Equus caballus ERAP1 (Endoplasmic reticulum aminopeptidase 1)

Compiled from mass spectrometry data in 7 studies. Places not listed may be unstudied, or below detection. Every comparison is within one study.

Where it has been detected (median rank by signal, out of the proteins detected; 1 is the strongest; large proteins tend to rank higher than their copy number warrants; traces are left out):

myofibroblasts  rank 1100 of 3200 (1 study)
endometrium  rank 860 of 2000 (1 study)
left atrium  rank 1200 of 3100 (3 studies, 720 to 2600)
common digital extensor tendon  rank 1500 of 3800 (1 study)
deep digital flexor tendon  rank 1700 of 3900 (1 study)
superficial digital flexor tendon  rank 1900 of 4600 (1 study)
right atrium  rank 1900 of 3900 (2 studies, 1200 to 2700)
left ventricle  rank 2000 of 3600 (2 studies, 1200 to 2800)
right ventricle  rank 2700 of 4600 (1 study)

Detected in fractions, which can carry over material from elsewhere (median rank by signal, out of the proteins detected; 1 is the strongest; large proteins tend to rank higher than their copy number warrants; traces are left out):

blood plasma, depleted of abundant proteins  rank 110 of 930 (1 study)